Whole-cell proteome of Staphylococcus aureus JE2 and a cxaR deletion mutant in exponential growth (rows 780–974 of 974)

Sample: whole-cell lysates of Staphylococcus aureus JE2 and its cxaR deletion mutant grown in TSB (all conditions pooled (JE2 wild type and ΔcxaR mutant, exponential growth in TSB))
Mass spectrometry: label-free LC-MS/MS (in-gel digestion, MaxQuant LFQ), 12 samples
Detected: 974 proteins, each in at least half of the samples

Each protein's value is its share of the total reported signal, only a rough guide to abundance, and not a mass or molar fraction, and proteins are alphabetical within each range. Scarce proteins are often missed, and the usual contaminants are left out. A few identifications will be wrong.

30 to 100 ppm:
addA ATP-dependent helicase/nuclease subunit A
addB ATP-dependent helicase/deoxyribonuclease subunit B
agrA Accessory gene regulator protein A
ald2 Alanine dehydrogenase 2
alsS Alpha-acetolactate synthase
argG Argininosuccinate synthase
cinA Putative competence-damage inducible protein
cls Cardiolipin synthase
copA Copper-exporting P-type ATPase
copB Probable copper-transporting P-type ATPase B
ctaB Protoheme IX farnesyltransferase
cvfC Conserved virulence factor C
dabA Probable inorganic carbon transporter subunit DabA
dnaI Primosomal protein DnaI
dnaX DNA polymerase III subunit gamma/tau
egtUBC Probable ergothioneine transporter EgtUBC
engB Probable GTP-binding protein EngB
fbp Fructose-1,6-bisphosphatase class 3
folP Dihydropteroate synthase
glcT Protein GlcT
gpsB Cell cycle protein GpsB
hflX GTPase HflX
holA DNA polymerase III, delta subunit
hsdR Type I restriction enzyme endonuclease subunit
hsdS Type I restriction-modification enzyme, S subunit
ltaS Lipoteichoic acid synthase
luxS S-ribosylhomocysteine lyase
lysP Lysine-specific permease
lytR Transcriptional regulatory protein LytR
manA Mannose-6-phosphate isomerase
mazF Endoribonuclease MazF
metN2 Methionine import ATP-binding protein MetN 2
mnhA1 Na(+)/H(+) antiporter subunit A1
mnhF1 Na(+)/H(+) antiporter subunit F1
murP PTS system MurNAc-GlcNAc-specific EIIBC component
mutS2 Endonuclease MutS2
mvk mevalonate kinase
nagA N-acetylglucosamine-6-phosphate deacetylase
opp-1A Oligopeptide permease, peptide-binding protein
pbp3 Penicillin-binding protein 3
pgcA Phosphoglucomutase
phoP Alkaline phosphatase synthesis transcriptional regulatory protein PhoP
pth Peptidyl-tRNA hydrolase
purS Phosphoribosylformylglycinamidine synthase subunit PurS
putA proline dehydrogenase
pyrF Orotidine 5'-phosphate decarboxylase
recD2 ATP-dependent RecD-like DNA helicase
recJ Single-stranded-DNA-specific exonuclease RecJ
recQ DNA helicase
rimM Ribosome maturation factor RimM
rnc Ribonuclease 3
rocF Arginase
rpiA Ribose-5-phosphate isomerase A
rpoF RNA polymerase sigma factor
rpsN Small ribosomal subunit protein uS14A
rsgA Small ribosomal subunit biogenesis GTPase RsgA
rumA RNA methyltransferase, TrmA family
SAUSA300_0024 Metallo-beta-lactamase family protein
SAUSA300_0027 Uncharacterized protein
SAUSA300_0222 Putative membrane protein
SAUSA300_0248 Putative teichoic acid biosynthesis protein F
SAUSA300_0266 Uncharacterized protein
SAUSA300_0308 Putative hemin transport system permease protein HrtB
SAUSA300_0321 BD-FAE-like domain-containing protein
SAUSA300_0329 Putative oxidoreductase
SAUSA300_0375 phosphoglycerate mutase (2,3-diphosphoglycerate-dependent)
SAUSA300_0377 Putative lipoprotein
SAUSA300_0384 Uncharacterized protein
SAUSA300_0437 Lipoprotein
SAUSA300_0485 Cell-division initiation protein
SAUSA300_0534 Amidohydrolase
SAUSA300_0549 Glycosyl transferase, group 1 family protein
SAUSA300_0552 Bacillithiol biosynthesis deacetylase BshB2
SAUSA300_0556 SIS domain protein
SAUSA300_0566 Amino acid permease
SAUSA300_0589 Aldo/keto reductase family protein
SAUSA300_0600 Hydrolase, haloacid dehalogenase-like family
SAUSA300_0636 Dihydroxyacetone kinase, DhaK subunit
SAUSA300_0650 Phosphate transporter family protein
SAUSA300_0657 DUF402 domain-containing protein
SAUSA300_0658 Transcriptional regulator, LysR family
SAUSA300_0664 Uncharacterized protein
SAUSA300_0683 Lactose phosphotransferase system repressor
SAUSA300_0704 ABC transporter, ATP-binding protein
SAUSA300_0730 Uncharacterized membrane protein SAUSA300_0730
SAUSA300_0732 YigZ family protein
SAUSA300_0746 TPR domain protein
SAUSA300_0755 Glycolytic operon regulator
SAUSA300_0769 Putative lipoprotein
SAUSA300_0812 Phage capsid protein
SAUSA300_0832 DUF86 domain-containing protein
SAUSA300_0834 D-isomer specific 2-hydroxyacid dehydrogenase
SAUSA300_0856 Kinase
SAUSA300_0859 NADH-dependent flavin oxidoreductase
SAUSA300_0874 Cof-type HAD-IIB family hydrolase
SAUSA300_0905 Putative adenylate cyclase
SAUSA300_0925 5 nucleotidase family protein
SAUSA300_0938 Phage protein
SAUSA300_0952 Aminotransferase
SAUSA300_0986 Cytochrome D ubiquinol oxidase, subunit I
SAUSA300_1023 16S rRNA (Guanine(966)-N(2))-methyltransferase RsmD
SAUSA300_1050 dITP/XTP pyrophosphatase
SAUSA300_1069 Noncanonical pyrimidine nucleotidase, YjjG family
SAUSA300_1082 Pyridoxal phosphate homeostasis protein
SAUSA300_1170 Transcriptional regulator, GntR family
SAUSA300_1247 Thioesterase domain-containing protein
SAUSA300_1248 Uncharacterized protein SAUSA300_1248
SAUSA300_1299 TelA-like protein SAUSA300_1299
SAUSA300_1302 Uncharacterized protein SAUSA300_1302
SAUSA300_1321 Bacilliredoxin SAUSA300_1321
SAUSA300_1323 Scaffold protein Nfu/NifU N-terminal domain-containing protein
SAUSA300_1332 Putative 5-3 exonuclease
SAUSA300_1334 Putative membrane protein
SAUSA300_1448 Transcriptional regulator, Fur family
SAUSA300_1470 Geranyltranstransferase
SAUSA300_1478 Putative lipoprotein
SAUSA300_1506 Thiamine-binding protein domain-containing protein
SAUSA300_1509 Peptidase, rhomboid family
SAUSA300_1532 Iron transporter
SAUSA300_1537 Ribosomal RNA small subunit methyltransferase E
SAUSA300_1577 TPR domain protein
SAUSA300_1584 ATPase, AAA family
SAUSA300_1650 Bifunctional oligoribonuclease/PAP phosphatase NrnA
SAUSA300_1651 CBS domain protein
SAUSA300_1671 HAD family hydrolase
SAUSA300_1701 NAD(P)/FAD-dependent oxidoreductase
SAUSA300_1750 [Genomic island nu Sa beta2]
SAUSA300_1785 Putative ABC transporter protein EcsB
SAUSA300_1796 UPF0754 membrane protein SAUSA300_1796
SAUSA300_1808 Amino acid ABC transporter, permease/substrate-binding protein
SAUSA300_1843 D-isomer specific 2-hydroxyacid dehydrogenase family protein
SAUSA300_1848 Nucleoside triphosphate/diphosphate phosphatase
SAUSA300_1853 Transcriptional regulator
SAUSA300_1867 Cell wall-active antibiotics response LiaF-like C-terminal domain-containing protein
SAUSA300_1884 CamS sex pheromone cAM373
SAUSA300_1895 Nitric oxide synthase oxygenase
SAUSA300_1908 Uncharacterized protein
SAUSA300_2004 Gcp-like domain-containing protein
SAUSA300_2065 UDP-N-acetylglucosamine 2-epimerase (non-hydrolyzing)
SAUSA300_2080 Uncharacterized protein
SAUSA300_2083 Acetyltransferase, GNAT family
SAUSA300_2086 Uncharacterized protein
SAUSA300_2140 D-ornithine--citrate ligase SfnaD
SAUSA300_2148 Alpha/beta hydrolase
SAUSA300_2209 Uncharacterized protein
SAUSA300_2233 Biotin transporter
SAUSA300_2259 Putative transcriptional regulator
SAUSA300_2265 Putative amino acid permease
SAUSA300_2288 ABC transporter, ATP-binding protein
SAUSA300_2289 DUF805 domain-containing protein
SAUSA300_2298 Quinolone resistance protein NorB
SAUSA300_2314 CDP-glycerol glycerophosphotransferase family protein
SAUSA300_2324 PTS system, sucrose-specific IIBC component
SAUSA300_2326 Transcription regulatory protein
SAUSA300_2343 nitrate reductase (quinone)
SAUSA300_2349 Formate/nitrite transporter family protein
SAUSA300_2351 Zn-binding lipoprotein adcA-like protein
SAUSA300_2384 Putative Na+/H+ antiporter
SAUSA300_2398 Putative membrane protein
SAUSA300_2401 Putative mRNA interferase YoeB
SAUSA300_2513 NmrA-like domain-containing protein
SAUSA300_2554 Sulfite reductase flavoprotein
SAUSA300_2563 Putative transcriptional regulator
SAUSA300_2592 DoxX family protein
sbcC Nuclease SbcCD subunit C
sbi Immunoglobulin-binding protein Sbi
srrB Sensor protein SrrB
tarI Ribitol-5-phosphate cytidylyltransferase
tcaA Membrane-associated protein TcaA
tcaR Transcriptional regulator TcaR
trmB tRNA (guanine-N(7)-)-methyltransferase
truA tRNA pseudouridine synthase A
ugtP Processive diacylglycerol beta-glucosyltransferase
ung Uracil-DNA glycosylase
vga ABC transporter, ATP-binding protein
walK Sensor protein kinase WalK
whiA Probable cell division protein WhiA
xseA Exodeoxyribonuclease 7 large subunit
ybaK Cys-tRNA(Pro)/Cys-tRNA(Cys) deacylase

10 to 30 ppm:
birA Bifunctional ligase/repressor BirA
cobI Transporter, CorA family
hemA Glutamyl-tRNA reductase
moaA GTP 3',8-cyclase
mraY Phospho-N-acetylmuramoyl-pentapeptide-transferase
nirB Nitrite reductase
SAUSA300_0529 RNA-binding protein SAUSA300_0529
SAUSA300_0628 Teichoic acid biosynthesis protein D
SAUSA300_0699 Chorismate binding enzyme domain protein
SAUSA300_0706 Putative osmoprotectant ABC transporter, ATP-binding protein
SAUSA300_1036 RNA methyltransferase, TrmH family
SAUSA300_1231 Gamma-aminobutyrate permease
SAUSA300_1631 Replication initiation and membrane attachment protein
SAUSA300_1665 Uncharacterized protein
SAUSA300_1898 Pectate lyase superfamily protein domain-containing protein
sle1 N-acetylmuramoyl-L-alanine amidase sle1